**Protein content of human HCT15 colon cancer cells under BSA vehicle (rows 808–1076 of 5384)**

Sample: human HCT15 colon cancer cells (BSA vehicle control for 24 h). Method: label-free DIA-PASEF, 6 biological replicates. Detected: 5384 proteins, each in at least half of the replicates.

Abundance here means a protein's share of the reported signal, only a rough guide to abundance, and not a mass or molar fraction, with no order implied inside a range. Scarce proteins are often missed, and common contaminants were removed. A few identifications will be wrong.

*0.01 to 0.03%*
symbol	name
ABCF1	ATP-binding cassette sub-family F member 1
ACAT2	Acetyl-CoA acetyltransferase, cytosolic
ACIN1	Apoptotic chromatin condensation inducer in the nucleus
ACO1	Cytoplasmic aconitate hydratase
ACP1	Low molecular weight phosphotyrosine protein phosphatase
ACSL3	Fatty acid CoA ligase Acsl3
AIFM1	Apoptosis-inducing factor 1, mitochondrial
AIMP1	Aminoacyl tRNA synthase complex-interacting multifunctional protein 1
ALDH1B1	Aldehyde dehydrogenase X, mitochondrial
ALG2	Alpha-1,3/1,6-mannosyltransferase ALG2
AP1B1	AP-1 complex subunit beta-1
AP2B1	AP-2 complex subunit beta
AP2M1	AP-2 complex subunit mu
AP2S1	AP-2 complex subunit sigma
APMAP	Adipocyte plasma membrane-associated protein
APOO	MICOS complex subunit MIC26
ARFGAP2	ADP-ribosylation factor GTPase-activating protein 2
ARL1	ADP-ribosylation factor-like protein 1
ARL6IP5	PRA1 family protein 3
ARPC1B	Actin-related protein 2/3 complex subunit 1B
ARPC5	Actin-related protein 2/3 complex subunit 5
ASS1	Argininosuccinate synthase
ATP5MF	ATP synthase F(0) complex subunit f, mitochondrial
ATP5MJ	ATP synthase F(0) complex subunit j, mitochondrial
ATP6V1A	V-type proton ATPase catalytic subunit A
BLVRA	Biliverdin reductase A
BRIX1	Ribosome biogenesis protein BRX1 homolog
BTF3	Transcription factor BTF3
CAB39	Calcium-binding protein 39
CAPN2	Calpain-2 catalytic subunit
CAT	Catalase
CBX3	Chromobox protein homolog 3
CCDC22	Coiled-coil domain-containing protein 22
CD2AP	CD2-associated protein
CDV3	Protein CDV3 homolog
CHCHD3	MICOS complex subunit MIC19
CHORDC1	Cysteine and histidine-rich domain-containing protein 1
CMPK1	UMP-CMP kinase
CNOT1	CCR4-NOT transcription complex subunit 1
COPB1	Coatomer subunit beta
COPZ1	Coatomer subunit zeta-1
CORO1B	Coronin-1B
COTL1	Coactosin-like protein
COX6C	Cytochrome c oxidase subunit 6C
COX7A2	Cytochrome c oxidase subunit 7A2, mitochondrial
CPOX	Oxygen-dependent coproporphyrinogen-III oxidase, mitochondrial
CRABP2	Cellular retinoic acid-binding protein 2
CSDE1	Cold shock domain-containing protein E1
CSNK2A1	Casein kinase II subunit alpha
CTNNBL1	Beta-catenin-like protein 1
CTNND1	Catenin delta-1
CYFIP1	Cytoplasmic FMR1-interacting protein 1
DDX20	Probable ATP-dependent RNA helicase DDX20
DDX46	Probable ATP-dependent RNA helicase DDX46
DENR	Density-regulated protein
DHX30	ATP-dependent RNA helicase DHX30
DIDO1	Death-inducer obliterator 1
DNAJC2	DnaJ homolog subfamily C member 2
DNAJC3	DnaJ homolog subfamily C member 3
DNAJC8	DnaJ homolog subfamily C member 8
DNM1L	Dynamin-1-like protein
DNM2	Dynamin-2
DNMT1	DNA (cytosine-5)-methyltransferase 1
DSP	Desmoplakin
DSTN	Destrin
ECHDC1	Ethylmalonyl-CoA decarboxylase
ECI1	Enoyl-CoA delta isomerase 1, mitochondrial
EEF1E1	Eukaryotic translation elongation factor 1 epsilon-1
EIF2AK2	Interferon-induced, double-stranded RNA-activated protein kinase
EIF3G	Eukaryotic translation initiation factor 3 subunit G
EIF3M	Eukaryotic translation initiation factor 3 subunit M
EMC1	ER membrane protein complex subunit 1
EPB41	Protein 4.1
EPB41L2	Band 4.1-like protein 2
EPS8L2	Epidermal growth factor receptor kinase substrate 8-like protein 2
ERLIN2	Erlin-2
ERO1A	ERO1-like protein alpha
ESYT1	Extended synaptotagmin-1
FABP5	Fatty acid-binding protein 5
FAM162A	Protein FAM162A
FAM98B	Protein FAM98B
FKBP2	Peptidyl-prolyl cis-trans isomerase FKBP2
FLOT2	Flotillin-2
FSCN1	Fascin
FXR1	RNA-binding protein FXR1
GAPVD1	GTPase-activating protein and VPS9 domain-containing protein 1
GAR1	H/ACA ribonucleoprotein complex subunit 1
GCLM	Glutamate--cysteine ligase regulatory subunit
GEMIN5	Gem-associated protein 5
GLS	Glutaminase kidney isoform, mitochondrial
GLUD1	Glutamate dehydrogenase 1, mitochondrial
GRHPR	Glyoxylate reductase/hydroxypyruvate reductase
GSR	Glutathione reductase, mitochondrial
GSS	Glutathione synthetase
GTF3C4	General transcription factor 3C polypeptide 4
HACD2	Very-long-chain (3R)-3-hydroxyacyl-CoA dehydratase 2
HAT1	Histone acetyltransferase type B catalytic subunit
HDGF	Hepatoma-derived growth factor
HELLS	Lymphoid-specific helicase
HK2	Hexokinase-2
HLA-A	HLA class I histocompatibility antigen, A alpha chain
HM13	Signal peptide peptidase
HMOX2	Heme oxygenase 2
HNRNPUL1	Heterogeneous nuclear ribonucleoprotein U-like protein 1
HSD17B10	3-hydroxyacyl-CoA dehydrogenase type-2
IARS2	Isoleucine--tRNA ligase, mitochondrial
IDE	Insulin-degrading enzyme
IDH3A	Isocitrate dehydrogenase [NAD] subunit alpha, mitochondrial
INTS11	Integrator complex subunit 11
KIF2C	Kinesin-like protein KIF2C
KPNA6	Importin subunit alpha-7
LCMT1	Leucine carboxyl methyltransferase 1
LEMD2	LEM domain-containing protein 2
LETM1	Mitochondrial proton/calcium exchanger protein
LGALS3BP	Galectin-3-binding protein
LMAN1	Protein ERGIC-53
LMAN2	Vesicular integral-membrane protein VIP36
LRRC47	Leucine-rich repeat-containing protein 47
LSM4	U6 snRNA-associated Sm-like protein LSm4
LTV1	Protein LTV1 homolog
LUC7L3	Luc7-like protein 3
LYPLA1	Acyl-protein thioesterase 1
MAD2L1	Mitotic spindle assembly checkpoint protein MAD2A
MAGOHB/MAGOH	Protein mago nashi homolog 2
MAT2B	Methionine adenosyltransferase 2 subunit beta
MET	Hepatocyte growth factor receptor
MKI67	Proliferation marker protein Ki-67
MLEC	Malectin
MOB1B/MOB1A	MOB kinase activator 1B
MRPS34	Small ribosomal subunit protein mS34
MRPS7	Small ribosomal subunit protein uS7m
MRTO4	mRNA turnover protein 4 homolog
MTCH2	Mitochondrial carrier homolog 2
MTDH	Protein LYRIC
MYADM	Myeloid-associated differentiation marker
NAA10	N-alpha-acetyltransferase 10
NAA50	N-alpha-acetyltransferase 50
NCBP1	Nuclear cap-binding protein subunit 1
NCKAP1	Nck-associated protein 1
NDRG3	Protein NDRG3
NDUFA6	NADH dehydrogenase [ubiquinone] 1 alpha subcomplex subunit 6
NDUFS2	NADH dehydrogenase [ubiquinone] iron-sulfur protein 2, mitochondrial
NHERF1	Na(+)/H(+) exchange regulatory cofactor NHE-RF1
NMT1	Glycylpeptide N-tetradecanoyltransferase 1
NOLC1	Nucleolar and coiled-body phosphoprotein 1
NSUN2	RNA cytosine C(5)-methyltransferase NSUN2
NUDT5	ADP-sugar pyrophosphatase
NUP210	Nuclear pore membrane glycoprotein 210
NUP93	Nuclear pore complex protein Nup93
PACSIN2	Protein kinase C and casein kinase substrate in neurons protein 2
PAK2	Serine/threonine-protein kinase PAK 2
PARK7	Parkinson disease protein 7
PDAP1	28 kDa heat- and acid-stable phosphoprotein
PDCD10	Programmed cell death protein 10
PDHA1	Pyruvate dehydrogenase E1 component subunit alpha, somatic form, mitochondrial
PDHB	Pyruvate dehydrogenase E1 component subunit beta, mitochondrial
PDXDC1	Pyridoxal-dependent decarboxylase domain-containing protein 1
PFKL	ATP-dependent 6-phosphofructokinase, liver type
PGAM5	Serine/threonine-protein phosphatase PGAM5, mitochondrial
PGM1	Phosphoglucomutase-1
PGM3	Phosphoacetylglucosamine mutase
PGRMC1	Membrane-associated progesterone receptor component 1
PGRMC2	Membrane-associated progesterone receptor component 2
PHACTR4	Phosphatase and actin regulator 4
PLS1	Plastin-1
PLS3	Plastin-3
PNPT1	Polyribonucleotide nucleotidyltransferase 1, mitochondrial
PODXL	Podocalyxin
POLE	DNA polymerase epsilon catalytic subunit A
POLE3	DNA polymerase epsilon subunit 3
POLR1C	DNA-directed RNA polymerases I and III subunit RPAC1
PPL	Periplakin
PPP2R2A	Serine/threonine-protein phosphatase 2A 55 kDa regulatory subunit B alpha isoform
PPT1	Palmitoyl-protein thioesterase 1
PREP	Prolyl endopeptidase
PRKACB	cAMP-dependent protein kinase catalytic subunit beta
PRKAG1	5'-AMP-activated protein kinase subunit gamma-1
PRPF19	Pre-mRNA-processing factor 19
PRPF3	U4/U6 small nuclear ribonucleoprotein Prp3
PRPF6	Pre-mRNA-processing factor 6
PSMD7	26S proteasome non-ATPase regulatory subunit 7
PSME2	Proteasome activator complex subunit 2
PTPN6	Tyrosine-protein phosphatase non-receptor type 6
RAB14	Ras-related protein Rab-14
RAB33B	Ras-related protein Rab-33B
RAB35	Ras-related protein Rab-35
RAB6A	Ras-related protein Rab-6A
RAD21	Double-strand-break repair protein rad21 homolog
RALY	RNA-binding protein Raly
RAP1B	Ras-related protein Rap-1b
RBM14	RNA-binding protein 14
RBM4	RNA-binding protein 4
RDX	Radixin
RPAP3	RNA polymerase II-associated protein 3
RPL36A	Large ribosomal subunit protein eL42
RRBP1	Ribosome-binding protein 1
RRM1	Ribonucleoside-diphosphate reductase large subunit
SAFB2	Scaffold attachment factor B2
SCAMP3	Secretory carrier-associated membrane protein 3
SEC22B	Vesicle-trafficking protein SEC22b
SEC24C	Protein transport protein Sec24C
SEC61A1	Protein transport protein Sec61 subunit alpha isoform 1
SF1	Splicing factor 1
SF3A1	Splicing factor 3A subunit 1
SF3A3	Splicing factor 3A subunit 3
SF3B1	Splicing factor 3B subunit 1
SF3B2	Splicing factor 3B subunit 2
SGTA	Small glutamine-rich tetratricopeptide repeat-containing protein alpha
SLC25A11	Mitochondrial 2-oxoglutarate/malate carrier protein
SLC25A22	Mitochondrial glutamate carrier 1
SLC25A4	ADP/ATP translocase 1
SLK	STE20-like serine/threonine-protein kinase
SMARCC2	SWI/SNF complex subunit SMARCC2
SMC2	Structural maintenance of chromosomes protein 2
SMC4	Structural maintenance of chromosomes protein 4
SNRPA1	U2 small nuclear ribonucleoprotein A'
SNW1	SNW domain-containing protein 1
SPCS2	Signal peptidase complex subunit 2
SPCS3	Signal peptidase complex subunit 3
SRP68	Signal recognition particle subunit SRP68
SRPRA	Signal recognition particle receptor subunit alpha
SRSF5	Serine/arginine-rich splicing factor 5
STAT1	Signal transducer and activator of transcription 1-alpha/beta
STT3B	Dolichyl-diphosphooligosaccharide--protein glycosyltransferase subunit STT3B
TBCA	Tubulin-specific chaperone A
TBCB	Tubulin-folding cofactor B
TES	Testin
TFG	Protein TFG
THRAP3	Thyroid hormone receptor-associated protein 3
TIMM44	Mitochondrial import inner membrane translocase subunit TIM44
TIMM50	Mitochondrial import inner membrane translocase subunit TIM50
TJP1	Tight junction protein 1
TMEM205	Transmembrane protein 205
TMEM97	Sigma intracellular receptor 2
TMX1	Thioredoxin-related transmembrane protein 1
TOMM20	Mitochondrial import receptor subunit TOM20 homolog
TOMM40	Mitochondrial import receptor subunit TOM40 homolog
TPM1	Tropomyosin alpha-1 chain
TRA2A	Transformer-2 protein homolog alpha
TRA2B	Transformer-2 protein homolog beta
TRIR	Telomerase RNA component interacting RNase
TSN	Translin
TSR1	Pre-rRNA-processing protein TSR1 homolog
TTK	Dual specificity protein kinase TTK
TTLL12	Tubulin--tyrosine ligase-like protein 12
TWF1	Twinfilin-1
TXN	Thioredoxin
TXNDC12	Thioredoxin domain-containing protein 12
TXNDC5	Thioredoxin domain-containing protein 5
UBA2	SUMO-activating enzyme subunit 2
UBAP2L	Ubiquitin-associated protein 2-like
UBQLN1	Ubiquilin-1
UFC1	Ubiquitin-fold modifier-conjugating enzyme 1
UPF1	Regulator of nonsense transcripts 1
UQCR10	Cytochrome b-c1 complex subunit 9
USO1	General vesicular transport factor p115
USP10	Ubiquitin carboxyl-terminal hydrolase 10
USP47	Ubiquitin carboxyl-terminal hydrolase 47
USP7	Ubiquitin carboxyl-terminal hydrolase 7
VAMP2	Vesicle-associated membrane protein 2
VASP	Vasodilator-stimulated phosphoprotein
VMP1	Vacuole membrane protein 1
VPS29	Vacuolar protein sorting-associated protein 29
VRK1	Serine/threonine-protein kinase VRK1
YTHDF3	YTH domain-containing family protein 3
ZC3H15	Zinc finger CCCH domain-containing protein 15
ZFR	Zinc finger RNA-binding protein
ZNF324	Zinc finger protein 324A
ZNF638	Zinc finger protein 638